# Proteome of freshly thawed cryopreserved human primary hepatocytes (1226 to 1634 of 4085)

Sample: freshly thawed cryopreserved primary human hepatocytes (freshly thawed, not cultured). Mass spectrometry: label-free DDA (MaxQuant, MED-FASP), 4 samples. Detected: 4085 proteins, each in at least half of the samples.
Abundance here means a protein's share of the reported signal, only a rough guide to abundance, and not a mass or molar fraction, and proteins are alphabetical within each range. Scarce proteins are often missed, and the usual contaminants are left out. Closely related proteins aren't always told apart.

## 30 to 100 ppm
* Actin-related protein 2/3 complex subunit 1A (A0A1W2PNV4)
* Alpha-1B-glycoprotein (A1BG) [P04217]
* Alpha-2-macroglobulin (A2M) [P01023]
* Mitochondrial potassium channel ATP-binding subunit (ABCB8) [Q9NUT2]
* Phosphatidylserine lipase ABHD16A (ABHD16A) [O95870]
* Acetyl-CoA carboxylase 1 (ACACA) [Q13085]
* Long-chain specific acyl-CoA dehydrogenase, mitochondrial (ACADL) [P28330]
* Acyl-CoA-binding domain-containing protein 4 (ACBD4) [Q8NC06]
* Acyl-CoA-binding domain-containing protein 5 (ACBD5) [Q5T8D3]
* Peroxisomal succinyl-coenzyme A thioesterase (ACOT4) [Q8N9L9]
* Acyl-coenzyme A thioesterase 9, mitochondrial (ACOT9) [Q9Y305]
* Lysosomal acid phosphatase (ACP2) [P11117]
* Fatty acid CoA ligase Acsl3 (ACSL3) [O95573]
* Alpha-centractin (ACTR1A) [P61163]
* N-acyl-aromatic-L-amino acid amidohydrolase (carboxylate-forming) (ACY3) [Q96HD9]
* Proteasomal ubiquitin receptor ADRM1 (ADRM1) [Q16186]
* Kynurenine formamidase (AFMID) [Q63HM1]
* Arf-GAP domain and FG repeat-containing protein 1 (AGFG1) [P52594]
* Acylglycerol kinase, mitochondrial (AGK) [Q53H12]
* Alkyldihydroxyacetonephosphate synthase, peroxisomal (AGPS) [O00116]
* Aminoacyl tRNA synthase complex-interacting multifunctional protein 2 (AIMP2) [Q13155]
* Aldo-keto reductase family 1 member C2 (AKR1C2) [P52895]
* Dolichyl-phosphate beta-glucosyltransferase (ALG5) [Q9Y673]
* Protein AMBP (AMBP) [P02760]
* AMP deaminase 2 (AMPD2) [Q01433]
* tRNA endonuclease ANKZF1 (ANKZF1) [Q9H8Y5]
* Anoctamin-10 (ANO10) [Q9NW15]
* Annexin A11 (ANXA11) [P50995]
* AP-1 complex subunit gamma-1 (AP1G1) [O43747]
* Serum amyloid P-component (APCS) [P02743]
* Apolipoprotein C-I (APOC1) [P02654]
* Apolipoprotein D (APOD) [P05090]
* MICOS complex subunit MIC27 (APOOL) [Q6UXV4]
* Rho guanine nucleotide exchange factor 10-like protein (ARHGEF10L) [Q9HCE6]
* ADP-ribosylation factor-like protein 8B (ARL8B) [Q9NVJ2]
* Damage-control phosphatase ARMT1 (ARMT1) [Q9H993]
* Acid ceramidase (ASAH1) [Q13510]
* Asialoglycoprotein receptor 2 (ASGR2) [P07307]
* Outer mitochondrial transmembrane helix translocase (ATAD1) [Q8NBU5]
* ATPase inhibitor, mitochondrial (ATP5IF1) [Q9UII2]
* V-type proton ATPase subunit B, brain isoform (ATP6V1B2) [P21281]
* ATP synthase mitochondrial F1 complex assembly factor 2 (ATPAF2) [Q8N5M1]
* Zinc-alpha-2-glycoprotein (AZGP1) [P25311]
* Beta-2-microglobulin (B2M) [P61769]
* Large proline-rich protein BAG6 (BAG6) [P46379]
* Mitochondrial chaperone BCS1 (BCS1L) [Q9Y276]
* eIF5-mimic protein 2 (BZW1) [Q7L1Q6]
* Uncharacterized protein C2orf72 (C2orf72) [A6NCS6]
* C4b-binding protein alpha chain (C4BPA) [P04003]
* Calcium/calmodulin-dependent protein kinase type II subunit delta (CAMK2D) [Q13557]
* F-actin-capping protein subunit alpha-2 (CAPZA2) [P47755]
* Probable cysteine--tRNA ligase, mitochondrial (CARS2) [Q9HA77]
* Cell cycle and apoptosis regulator protein 2 (CCAR2) [Q8N163]
* Hsp90 co-chaperone Cdc37 (CDC37) [Q16543]
* Cadherin-1 (CDH1) [P12830]
* Phosphatidate cytidylyltransferase 2 (CDS2) [O95674]
* Protein CDV3 homolog (CDV3) [Q9UKY7]
* Ceramide synthase 2 (CERS2) [Q96G23]
* Complement factor B (CFB) [P00751]
* Complement factor H (CFH) [P08603]
* Cingulin (CGN) [Q9P2M7]
* Chitinase domain-containing protein 1 (CHID1) [Q9BWS9]
* Chloride intracellular channel protein 1 (CLIC1) [O00299]
* Chloride intracellular channel protein 4 (CLIC4) [Q9Y696]
* Clathrin interactor 1 (CLINT1) [Q14677]
* Mitochondrial disaggregase (CLPB) [Q9H078]
* ATP-dependent clpX-like chaperone, mitochondrial (CLPX) [O76031]
* Clathrin light chain A (CLTA) [P09496]
* Clathrin light chain B (CLTB) [P09497]
* Calponin-3 (CNN3) [Q15417]
* Cordon-bleu protein-like 1 (COBLL1) [Q53SF7]
* Catechol O-methyltransferase domain-containing protein 1 (COMTD1) [Q86VU5]
* Coatomer subunit gamma-2 (COPG2) [Q9UBF2]
* Coatomer subunit zeta-1 (COPZ1) [P61923]
* Ubiquinone biosynthesis monooxygenase COQ6, mitochondrial (COQ6) [Q9Y2Z9]
* Atypical kinase COQ8A, mitochondrial (COQ8A) [Q8NI60]
* Coronin-1B (CORO1B) [Q9BR76]
* Cytochrome c oxidase subunit 5A, mitochondrial (COX5A) [P20674]
* Cytochrome c oxidase subunit 5B, mitochondrial (COX5B) [P10606]
* Copine-1 (CPNE1) [Q99829]
* Cleavage and polyadenylation specificity factor subunit 6 (CPSF6) [Q16630]
* Cysteine and glycine-rich protein 1 (CSRP1) [P21291]
* C-terminal-binding protein 1 (CTBP1) [Q13363]
* Pro-cathepsin H (CTSH) [P09668]
* Cytochrome P450 20A1 (CYP20A1) [Q6UW02]
* Cytochrome P450 4V2 (CYP4V2) [Q6ZWL3]
* Cytochrome P450 7B1 (CYP7B1) [O75881]
* Drebrin-like protein (DBNL) [Q9UJU6]
* DDB1- and CUL4-associated factor 11 (DCAF11) [Q8TEB1]
* m7GpppX diphosphatase (DCPS) [Q96C86]
* ATP-dependent RNA helicase DDX19A (DDX19A) [Q9NUU7]
* ATP-dependent RNA helicase DDX3X (DDX3X) [O00571]
* Probable ATP-dependent RNA helicase DDX6 (DDX6) [P26196]
* Derlin-1 (DERL1) [Q9BUN8]
* Short-chain dehydrogenase/reductase 3 (DHRS3) [O75911]
* ATP-dependent RNA helicase DHX15 (DHX15) [O43143]
* DnaJ homolog subfamily A member 2 (DNAJA2) [O60884]
* DnaJ homolog subfamily C member 25 (DNAJC25) [Q9H1X3]
* Dynamin-1-like protein (DNM1L) [O00429]
* Dynamin-2 (DNM2) [P50570]
* UDP-N-acetylglucosamine--dolichyl-phosphate N-acetylglucosaminephosphotransferase (DPAGT1) [Q9H3H5]
* Dolichol-phosphate mannosyltransferase subunit 3 (DPM3) [Q9P2X0]
* Dipeptidyl peptidase 4 (DPP4) [P27487]
* Dipeptidyl peptidase 2 (DPP7) [Q9UHL4]
* Dipeptidyl peptidase 9 (DPP9) [Q86TI2]
* Dual specificity protein phosphatase 23 (DUSP23) [Q9BVJ7]
* Early endosome antigen 1 (EEA1) [Q15075]
* Selenocysteine-specific elongation factor (EEFSEC) [P57772]
* 116 kDa U5 small nuclear ribonucleoprotein component (EFTUD2) [Q15029]
* Etoposide-induced protein 2.4 homolog (EI24) [O14681]
* Translation initiation factor eIF2B subunit delta (EIF2B4) [Q9UI10]
* Eukaryotic translation initiation factor 2 subunit 2 (EIF2S2) [P20042]
* Eukaryotic translation initiation factor 3 subunit C (EIF3C/EIF3CL) [Q99613]
* Eukaryotic translation initiation factor 3 subunit D (EIF3D) [O15371]
* Eukaryotic translation initiation factor 3 subunit G (EIF3G) [O75821]
* Eukaryotic translation initiation factor 3 subunit J (EIF3J) [O75822]
* Eukaryotic translation initiation factor 6 (EIF6) [P56537]
* Elongin-B (ELOB) [Q15370]
* ER membrane protein complex subunit 1 (EMC1) [Q8N766]
* Emerin (EMD) [P50402]
* Ectonucleotide pyrophosphatase/phosphodiesterase family member 1 (ENPP1) [P22413]
* Ergosterol biosynthetic protein 28 homolog (ERG28) [Q9UKR5]
* Enhancer of rudimentary homolog (ERH) [P84090]
* Epithelial splicing regulatory protein 2 (ESRP2) [Q9H6T0]
* Eukaryotic peptide chain release factor subunit 1 (ETF1) [P62495]
* RNA-binding protein EWS (EWSR1) [Q01844]
* Coagulation factor XII (F12) [P00748]
* FAS-associated factor 2 (FAF2) [Q96CS3]
* Protein NOXP20 (FAM114A1) [Q8IWE2]
* Protein FAM8A1 (FAM8A1) [Q9UBU6]
* Phenylalanine--tRNA ligase alpha subunit (FARSA) [Q9Y285]
* Phenylalanine--tRNA ligase beta subunit (FARSB) [Q9NSD9]
* L-fucose kinase (FCSK) [Q8N0W3]
* Squalene synthase (FDFT1) [P37268]
* Flotillin-1 (FLOT1) [O75955]
* Flotillin-2 (FLOT2) [Q14254]
* Protein FMC1 homolog (FMC1/LUC7L2) [Q96HJ9]
* Dimethylaniline monooxygenase [N-oxide-forming] 4 (FMO4) [P31512]
* Ketosamine-3-kinase (FN3KRP) [Q9HA64]
* Far upstream element-binding protein 1 (FUBP1) [Q96AE4]
* Far upstream element-binding protein 3 (FUBP3) [Q96I24]
* Tissue alpha-L-fucosidase (FUCA1) [P04066]
* Frataxin, mitochondrial (FXN) [Q16595]
* Cytosolic beta-glucosidase (GBA3) [Q9H227]
* Guanylate-binding protein 1 (GBP1) [P32455]
* GTP cyclohydrolase 1 feedback regulatory protein (GCHFR) [P30047]
* Glucokinase regulatory protein (GCKR) [Q14397]
* Rab GDP dissociation inhibitor alpha (GDI1) [P31150]
* GMP reductase 2 (GMPR2) [Q9P2T1]
* Guanine nucleotide-binding protein G(I)/G(S)/G(T) subunit beta-1 (GNB1) [P62873]
* Bifunctional UDP-N-acetylglucosamine 2-epimerase/N-acetylmannosamine kinase (GNE) [Q9Y223]
* Glutathione peroxidase 1 (GPX1) [P07203]
* Phospholipid hydroperoxide glutathione peroxidase GPX4 (GPX4) [P36969]
* Gasdermin-D (GSDMD) [P57764]
* Glycogen [starch] synthase, muscle (GYS1) [P13807]
* Histone H2A.V (H2AZ2) [Q71UI9]
* Histone H3.1 (H3C1/H3-5) [P68431]
* Histidine--tRNA ligase, cytoplasmic (HARS1) [P12081]
* Hemoglobin subunit beta (HBB) [P68871]
* Guanosine-3',5'-bis(diphosphate) 3'-pyrophosphohydrolase MESH1 (HDDC3) [Q8N4P3]
* Haloacid dehalogenase-like hydrolase domain-containing protein 2 (HDHD2) [Q9H0R4]
* Haloacid dehalogenase-like hydrolase domain-containing 5 (HDHD5) [Q9BXW7]
* Beta-hexosaminidase subunit alpha (HEXA) [P06865]
* HLA class I histocompatibility antigen, A alpha chain (HLA-A) [P04439]
* Heterogeneous nuclear ribonucleoprotein H2 (HNRNPH2) [P55795]
* Heterogeneous nuclear ribonucleoprotein U-like protein 2 (HNRNPUL2) [Q1KMD3]
* Heterochromatin protein 1-binding protein 3 (HP1BP3) [Q5SSJ5]
* Hypoxanthine-guanine phosphoribosyltransferase (HPRT1) [P00492]
* Histidine-rich glycoprotein (HRG) [P04196]
* Protein HTATIP2 (HTATIP2) [Q9BUP3]
* Serine protease HTRA2, mitochondrial (HTRA2) [O43464]
* E3 ubiquitin-protein ligase HUWE1 (HUWE1) [Q7Z6Z7]
* Isoleucine--tRNA ligase, cytoplasmic (IARS1) [P41252]
* Insulin-degrading enzyme (IDE) [P14735]
* Isocitrate dehydrogenase [NAD] subunit alpha, mitochondrial (IDH3A) [P50213]
* Interferon-induced protein with tetratricopeptide repeats 5 (IFIT5) [Q13325]
* Scaffold protein ILK (ILK) [Q13418]
* Inosine-5'-monophosphate dehydrogenase 2 (IMPDH2) [P12268]
* Inverted formin-2 (INF2) [Q27J81]
* Integrin alpha-1 (ITGA1) [P56199]
* Integrin beta-1 (ITGB1) [P05556]
* Inter-alpha-trypsin inhibitor heavy chain H3 (ITIH3) [Q06033]
* Iodotyrosine deiodinase 1 (IYD) [Q6PHW0]
* KN motif and ankyrin repeat domain-containing protein 2 (KANK2) [Q63ZY3]
* Importin subunit alpha-5 (KPNA1) [P52294]
* Importin subunit alpha-3 (KPNA4) [O00629]
* Lysosome-associated membrane glycoprotein 1 (LAMP1) [P11279]
* Lysosome-associated membrane glycoprotein 2 (LAMP2) [P13473]
* Leucine--tRNA ligase, cytoplasmic (LARS1) [Q9P2J5]
* Delta(14)-sterol reductase LBR (LBR) [Q14739]
* Galectin-3-binding protein (LGALS3BP) [Q08380]
* Lck interacting transmembrane adaptor 1 (LIME1) [A0A087WT39]
* Lipase maturation factor 2 (LMF2) [Q9BU23]
* Endoplasmic reticulum junction formation protein lunapark (LNPK) [Q9C0E8]
* Apolipoprotein(a) (LPA) [P08519]
* Lipoma-preferred partner (LPP) [Q93052]
* Lipopolysaccharide-responsive and beige-like anchor protein (LRBA) [P50851]
* Acyl-protein thioesterase 2 (LYPLA2) [O95372]
* Microtubule-actin cross-linking factor 1, isoforms 1/2/3/4/5 (MACF1) [Q9UPN3]
* m-AAA protease-interacting protein 1, mitochondrial (MAIP1) [Q8WWC4]
* Alpha-mannosidase 2C1 (MAN2C1) [Q9NTJ4]
* Mesencephalic astrocyte-derived neurotrophic factor (MANF) [P55145]
* Dual specificity mitogen-activated protein kinase kinase 1 (MAP2K1) [Q02750]
* Methionine--tRNA ligase, cytoplasmic (MARS1) [P56192]
* Mitochondrial antiviral-signaling protein (MAVS) [Q7Z434]
* Protein MEMO1 (MEMO1) [Q9Y316]
* LRP chaperone MESD (MESD) [Q14696]
* Alpha-1,3-mannosyl-glycoprotein 2-beta-N-acetylglucosaminyltransferase (MGAT1) [P26572]
* Methylated-DNA--protein-cysteine methyltransferase (MGMT) [P16455]
* Mannose-P-dolichol utilization defect 1 protein (MPDU1) [O75352]
* Methylthioribose-1-phosphate isomerase (MRI1) [Q9BV20]
* Mitochondrial peptide methionine sulfoxide reductase (MSRA) [Q9UJ68]
* Cytochrome c oxidase subunit 1 (MT-CO1) [P00395]
* Cytochrome c oxidase subunit 3 (MT-CO3) [P00414]
* Metallothionein-1G (MT1G) [P13640]
* Mitochondrial amidoxime-reducing component 1 (MTARC1) [Q5VT66]
* Mitochondrial carrier homolog 1 (MTCH1) [Q9NZJ7]
* Myosin light chain kinase, smooth muscle (MYLK) [Q15746]
* N-acylethanolamine-hydrolyzing acid amidase (NAAA) [Q02083]
* N-acetyl-D-glucosamine kinase (NAGK) [Q9UJ70]
* Alpha-N-acetylglucosaminidase (NAGLU) [P54802]
* ATP-dependent (S)-NAD(P)H-hydrate dehydratase (NAXD) [Q8IW45]
* Protein NDRG1 (NDRG1) [Q92597]
* NADH dehydrogenase [ubiquinone] 1 alpha subcomplex subunit 12 (NDUFA12) [Q9UI09]
* NADH dehydrogenase [ubiquinone] 1 alpha subcomplex subunit 2 (NDUFA2) [O43678]
* NADH dehydrogenase [ubiquinone] 1 alpha subcomplex subunit 3 (NDUFA3) [O95167]
* NADH dehydrogenase [ubiquinone] 1 alpha subcomplex subunit 6 (NDUFA6) [P56556]
* NADH dehydrogenase [ubiquinone] 1 alpha subcomplex subunit 7 (NDUFA7) [O95182]
* NADH dehydrogenase [ubiquinone] 1 alpha subcomplex subunit 8 (NDUFA8) [P51970]
* NADH dehydrogenase [ubiquinone] 1 beta subcomplex subunit 4 (NDUFB4) [O95168]
* NADH dehydrogenase [ubiquinone] 1 beta subcomplex subunit 5, mitochondrial (NDUFB5) [O43674]
* NADH dehydrogenase [ubiquinone] 1 beta subcomplex subunit 8, mitochondrial (NDUFB8) [O95169]
* NADH dehydrogenase [ubiquinone] 1 subunit C2 (NDUFC2/NDUFC2-KCTD14) [O95298]
* NADH dehydrogenase [ubiquinone] iron-sulfur protein 4, mitochondrial (NDUFS4) [O43181]
* NADH dehydrogenase [ubiquinone] iron-sulfur protein 8, mitochondrial (NDUFS8) [O00217]
* Na(+)/H(+) exchange regulatory cofactor NHE-RF2 (NHERF2) [Q15599]
* NLR family member X1 (NLRX1) [Q86UT6]
* Nucleoside diphosphate kinase A (NME1) [P15531]
* Nucleolar protein 58 (NOP58) [Q9Y2X3]
* 5'-nucleotidase domain-containing protein 1 (NT5DC1) [Q5TFE4]
* Nuclear ubiquitous casein and cyclin-dependent kinase substrate 1 (NUCKS1) [Q9H1E3]
* Nuclear migration protein nudC (NUDC) [Q9Y266]
* Nucleoside diphosphate-linked moiety X motif 6 (NUDT6) [P53370]
* Nuclear pore membrane glycoprotein 210 (NUP210) [Q8TEM1]
* Nuclear transport factor 2 (NUTF2) [P61970]
* Alpha-1-acid glycoprotein 2 (ORM2) [P19652]
* Polyadenylate-binding protein 4 (PABPC4) [Q13310]
* Protein kinase C and casein kinase substrate in neurons protein 2 (PACSIN2) [Q9UNF0]
* Platelet-activating factor acetylhydrolase IB subunit beta (PAFAH1B1) [P43034]
* Protocadherin-15 (PCDH15) [Q96QU1]
* Protein-L-isoaspartate(D-aspartate) O-methyltransferase (PCMT1) [P22061]
* Phosphatidylcholine transfer protein (PCTP) [Q9UKL6]
* Peptide deformylase, mitochondrial (PDF) [Q9HBH1]
* Pyruvate dehydrogenase E1 component subunit beta, mitochondrial (PDHB) [P11177]
* PDZ and LIM domain protein 2 (PDLIM2) [Q96JY6]
* Pyridoxal-dependent decarboxylase domain-containing protein 1 (PDXDC1) [Q6P996]
* Peroxisomal membrane protein 11C (PEX11G) [Q96HA9]
* Peroxisomal biogenesis factor 19 (PEX19) [P40855]
* Phosphoribosylformylglycinamidine synthase (PFAS) [O15067]
* 6-phosphofructo-2-kinase/fructose-2,6-bisphosphatase 1 (PFKFB1) [P16118]
* 14 kDa phosphohistidine phosphatase (PHPT1) [Q9NRX4]
* Phosphatidylinositol-binding clathrin assembly protein (PICALM) [Q13492]
* Presequence protease, mitochondrial (PITRM1) [Q5JRX3]
* Plakophilin-2 (PKP2) [Q99959]
* Plasminogen (PLG) [P00747]
* Phosphomevalonate kinase (PMVK) [Q15126]
* Probable thioesterase PNKD (PNKD) [Q8N490]
* Paraneoplastic antigen Ma2 (PNMA2) [Q9UL42]
* Patatin-like phospholipase domain-containing protein 6 (PNPLA6) [Q8IY17]
* Phosphopantothenate--cysteine ligase (PPCS) [Q9HAB8]
* Peptidyl-prolyl cis-trans isomerase F, mitochondrial (PPIF) [P30405]
* Protein phosphatase 1A (PPM1A) [P35813]
* Serine/threonine-protein phosphatase PP1-beta catalytic subunit (PPP1CB) [P62140]
* Serine/threonine-protein phosphatase 2A catalytic subunit beta isoform (PPP2CB) [P62714]
* Guanine nucleotide-exchange factor SEC12 (PREB) [Q9HCU5]
* 5'-AMP-activated protein kinase subunit beta-2 (PRKAB2) [O43741]
* cAMP-dependent protein kinase type I-alpha regulatory subunit (PRKAR1A) [P10644]
* Protein arginine N-methyltransferase 5 (PRMT5) [O14744]
* Pre-mRNA-processing factor 19 (PRPF19) [Q9UMS4]
* Protein PRRC1 (PRRC1) [Q96M27]
* Proteasome subunit beta type-10 (PSMB10) [P40306]
* 26S proteasome non-ATPase regulatory subunit 4 (PSMD4) [P55036]
* 26S proteasome non-ATPase regulatory subunit 7 (PSMD7) [P51665]
* 26S proteasome non-ATPase regulatory subunit 8 (PSMD8) [P48556]
* Phosphoserine phosphatase (PSPH) [P78330]
* N-acetyltaurine hydrolase (PTER) [Q96BW5]
* Prostaglandin E synthase 2 (PTGES2) [Q9H7Z7]
* Prostaglandin E synthase 3 (PTGES3) [Q15185]
* Prostaglandin reductase 2 (PTGR2) [Q8N8N7]
* Prostaglandin reductase 3 (PTGR3) [Q8N4Q0]
* Prothymosin alpha (PTMA) [P06454]
* Serine/threonine-protein phosphatase 2A activator (PTPA) [Q15257]
* Peptidyl-tRNA hydrolase 2, mitochondrial (PTRH2) [Q9Y3E5]
* Partner of Y14 and mago (PYM1) [Q9BRP8]
* Queuosine 5'-phosphate N-glycosylase/hydrolase (QNG1) [Q5T6V5]
* Ras-related protein Rab-10 (RAB10) [P61026]
* Ras-related protein Rab-8A (RAB8A) [P61006]
* Geranylgeranyl transferase type-2 subunit alpha (RABGGTA) [Q92696]
* Ras-related C3 botulinum toxin substrate 1 (RAC1) [P63000]
* UV excision repair protein RAD23 homolog A (RAD23A) [P54725]
* RNA-binding protein Raly (RALY) [Q9UKM9]
* Ran-specific GTPase-activating protein (RANBP1) [P43487]
* E3 SUMO-protein ligase RanBP2 (RANBP2) [P49792]
* Ribokinase (RBKS) [Q9H477]
* RNA-binding protein 14 (RBM14) [Q96PK6]
* Retinol dehydrogenase 10 (RDH10) [Q8IZV5]
* Retinol dehydrogenase 14 (RDH14) [Q9HBH5]
* Reticulophagy regulator 3 (RETREG3) [Q86VR2]
* Regulator of microtubule dynamics protein 2 (RMDN2) [Q96LZ7]
* Large ribosomal subunit protein eL38 (RPL38) [P63173]
* Small ribosomal subunit protein uS8 (RPS15A) [P62244]
* Small ribosomal subunit protein eS21 (RPS21) [P63220]
* Ribosomal protein eS27-like (RPS27L) [Q71UM5]
* Reticulon-1 (RTN1) [Q16799]
* RuvB-like 2 (RUVBL2) [Q9Y230]
* Scaffold attachment factor B1 (SAFB) [Q15424]
* Scavenger receptor class B member 1 (SCARB1) [Q8WTV0]
* Sec1 family domain-containing protein 1 (SCFD1) [Q8WVM8]
* Protein scribble homolog (SCRIB) [Q14160]
* Succinate dehydrogenase [ubiquinone] cytochrome b small subunit, mitochondrial (SDHD) [O14521]
* SEC14-like protein 4 (SEC14L4) [Q9UDX3]
* Vesicle-trafficking protein SEC22b (SEC22B) [O75396]
* Protein transport protein Sec24A (SEC24A) [O95486]
* Protein transport protein Sec24B (SEC24B) [O95487]
* Protein transport protein Sec24D (SEC24D) [O94855]
* Protein sel-1 homolog 1 (SEL1L) [Q9UBV2]
* Septin-2 (SEPTIN2) [Q15019]
* Septin-7 (SEPTIN7) [Q16181]
* Septin-9 (SEPTIN9) [Q9UHD8]
* Splicing factor 3B subunit 2 (SF3B2) [Q13435]
* Sphingosine-1-phosphate lyase 1 (SGPL1) [O95470]
* Shiftless antiviral inhibitor of ribosomal frameshifting protein (SHFL) [Q9NUL5]
* NAD-dependent protein deacetylase sirtuin-3, mitochondrial (SIRT3) [Q9NTG7]
* NAD-dependent protein deacylase sirtuin-5, mitochondrial (SIRT5) [Q9NXA8]
* Monocarboxylate transporter 8 (SLC16A2) [P36021]
* Solute carrier family 22 member 1 (SLC22A1) [O15245]
* Mitochondrial dicarboxylate carrier (SLC25A10) [Q9UBX3]
* Mitochondrial coenzyme A transporter SLC25A42 (SLC25A42) [Q86VD7]
* Sulfate anion transporter 1 (SLC26A1) [Q9H2B4]
* Zinc transporter ZIP11 (SLC39A11) [Q8N1S5]
* Metal cation symporter ZIP14 (SLC39A14) [Q15043]
* SRA stem-loop-interacting RNA-binding protein, mitochondrial (SLIRP) [Q9GZT3]
* Small nuclear ribonucleoprotein-associated proteins B and B' (SNRPB/SNRPN) [P14678]
* Small nuclear ribonucleoprotein Sm D1 (SNRPD1) [P62314]
* Small nuclear ribonucleoprotein Sm D2 (SNRPD2) [P62316]
* Sorting nexin-2 (SNX2) [O60749]
* Sorting nexin-5 (SNX5) [Q9Y5X3]
* Signal recognition particle 14 kDa protein (SRP14) [P37108]
* Signal recognition particle subunit SRP68 (SRP68) [Q9UHB9]
* Serine/arginine repetitive matrix protein 2 (SRRM2) [Q9UQ35]
* Serrate RNA effector molecule homolog (SRRT) [Q9BXP5]
* Serine/arginine-rich splicing factor 10 (SRSF10) [O75494]
* Serine/arginine-rich splicing factor 2 (SRSF2) [Q01130]
* Sulfotransferase 1B1 (SULT1B1) [O43704]
* Translational activator of cytochrome c oxidase 1 (TACO1) [Q9BSH4]
* TAR DNA-binding protein 43 (TARDBP) [Q13148]
* Tyrosine aminotransferase (TAT) [P17735]
* TBC1 domain family member 17 (TBC1D17) [Q9HA65]
* Transcription factor A, mitochondrial (TFAM) [Q00059]
* Protein TFG (TFG) [Q92734]
* Thyroid hormone receptor-associated protein 3 (THRAP3) [Q9Y2W1]
* Mitochondrial import inner membrane translocase subunit Tim13 (TIMM13) [Q9Y5L4]
* Delta(14)-sterol reductase TM7SF2 (TM7SF2) [O76062]
* Transmembrane 9 superfamily member 2 (TM9SF2) [Q99805]
* Bax inhibitor 1 (TMBIM6) [P55061]
* Calcium load-activated calcium channel (TMCO1) [Q9UM00]
* Transmembrane emp24 domain-containing protein 4 (TMED4) [Q7Z7H5]
* Transmembrane protein 126A (TMEM126A) [Q9H061]
* Transmembrane protein 245 (TMEM245) [Q9H330]
* Dolichyl-diphosphooligosaccharide--protein glycosyltransferase subunit TMEM258 (TMEM258) [P61165]
* Transmembrane protein 82 (TMEM82) [A0PJX8]
* Tropomodulin-3 (TMOD3) [Q9NYL9]
* Lamina-associated polypeptide 2, isoforms beta/gamma (TMPO) [P42167]
* 182 kDa tankyrase-1-binding protein (TNKS1BP1) [Q9C0C2]
* Transportin-1 (TNPO1) [Q92973]
* Target of Myb1 membrane trafficking protein (TOM1) [O60784]
* Torsin-1A-interacting protein 2 (TOR1AIP2) [Q8NFQ8]
* Transformer-2 protein homolog beta (TRA2B) [P62995]
* Translocating chain-associated membrane protein 1 (TRAM1) [Q15629]
* E3 ubiquitin/ISG15 ligase TRIM25 (TRIM25) [Q14258]
* Translin (TSN) [Q15631]
* Translocator protein (TSPO) [P30536]
* Tubulin--tyrosine ligase-like protein 12 (TTLL12) [Q14166]
* Transthyretin (TTR) [P02766]
* Twinfilin-2 (TWF2) [Q6IBS0]
* Thioredoxin, mitochondrial (TXN2) [Q99757]
* Thioredoxin domain-containing protein 17 (TXNDC17) [Q9BRA2]
* Thioredoxin-like protein 1 (TXNL1) [O43396]
* Splicing factor U2AF 65 kDa subunit (U2AF2) [P26368]
* Ubiquilin-1 (UBQLN1) [Q9UMX0]
* E3 ubiquitin-protein ligase UBR4 (UBR4) [Q5T4S7]
* UBX domain-containing protein 4 (UBXN4) [Q92575]
* Ubiquitin carboxyl-terminal hydrolase isozyme L3 (UCHL3) [P15374]
* Ubiquitin-fold modifier 1 (UFM1) [P61960]
* UDP-glucuronosyltransferase 2A3 (UGT2A3) [Q6UWM9]
* Uridine 5'-monophosphate synthase (UMPS) [P11172]
* Regulator of nonsense transcripts 1 (UPF1) [Q92900]
* Cytochrome b-c1 complex subunit 9 (UQCR10) [Q9UDW1]
* Cytochrome b-c1 complex subunit 6, mitochondrial (UQCRH/UQCRHL) [P07919]
* Ubiquitin carboxyl-terminal hydrolase 14 (USP14) [P54578]
* Synaptic vesicle membrane protein VAT-1 homolog (VAT1) [Q99536]
* Non-selective voltage-gated ion channel VDAC3 (VDAC3) [Q9Y277]
* Vimentin (VIM) [P08670]
* Vitamin K epoxide reductase complex subunit 1-like protein 1 (VKORC1L1) [Q8N0U8]
* Vacuolar protein sorting-associated protein 26A (VPS26A) [O75436]
* Vacuolar protein sorting-associated protein 29 (VPS29) [Q9UBQ0]
* WD repeat-containing protein 11 (WDR11) [Q9BZH6]
* Xaa-Pro aminopeptidase 3 (XPNPEP3) [Q9NQH7]
* Tyrosine--tRNA ligase, cytoplasmic (YARS1) [P54577]